STKL1 (Transcription factor STKL1), Arabidopsis thaliana

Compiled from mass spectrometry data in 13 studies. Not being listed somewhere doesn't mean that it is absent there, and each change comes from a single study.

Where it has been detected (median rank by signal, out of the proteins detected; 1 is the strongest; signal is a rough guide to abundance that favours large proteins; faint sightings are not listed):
dry seed: #910 of 2800 (1 study)
seed: #2100 of 7800 (1 study)
seedling: #2600 of 6300 (2 studies, 2200 to 3100)
mature pollen: #2300 of 3700 (1 study)
whole plant: #3600 of 7500 (2 studies, 2800 to 4400)
root: #3700 of 7100 (2 studies, 3400 to 4100)

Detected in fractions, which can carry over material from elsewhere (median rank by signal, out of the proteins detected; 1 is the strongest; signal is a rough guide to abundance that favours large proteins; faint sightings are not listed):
inflorescence, nuclei-enriched extract: #410 of 3200 (1 study)

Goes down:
seeds of Arabidopsis thaliana accession Col-0 | imbibed (48 h) vs freshly harvested seeds, polysomal fraction | quantified only in Col FH poly (n=3)
seeds of Arabidopsis thaliana accession Cvi-0 | imbibed (48 h) vs after-ripened seeds, monosomal fraction | quantified only in Cvi AR mono (n=3)

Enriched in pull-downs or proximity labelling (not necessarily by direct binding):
biotin-labelled streptavidin pull-downs from transgenic Arabidopsis thaliana seedlings expressing nuclear TurboID-YFP | histone H2B-TurboID pull-down vs nuclear TurboID-YFP control | 4.4x (n=3)
anti-GFP pull-downs from nucleus-enriched extracts of 10-day-old Arabidopsis thaliana seedlings | ACINUS-VENUS-TurboID pull-down vs YFP-TurboID control pull-down | quantified only in ACINUS bait (n=3)